**fhaA FHA domain-containing protein FhaA, Mycobacterium tuberculosis [P71590]**

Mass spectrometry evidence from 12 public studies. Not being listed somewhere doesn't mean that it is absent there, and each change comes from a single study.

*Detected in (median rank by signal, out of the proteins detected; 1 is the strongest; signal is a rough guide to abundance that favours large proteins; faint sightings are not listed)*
cultured cells — rank 140 of 2000 (11 studies, middle half 54 to 240)

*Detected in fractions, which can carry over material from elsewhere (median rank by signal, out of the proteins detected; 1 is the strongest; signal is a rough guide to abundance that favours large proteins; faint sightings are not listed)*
cultured cells, culture medium — rank 140 of 760 (2 studies, 110 to 170)

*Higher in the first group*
acid stress pH 4.5 vs pH 6.5, in culture filtrate of Mycobacterium tuberculosis clinical isolate S169 cultures: 1.7× (n=3)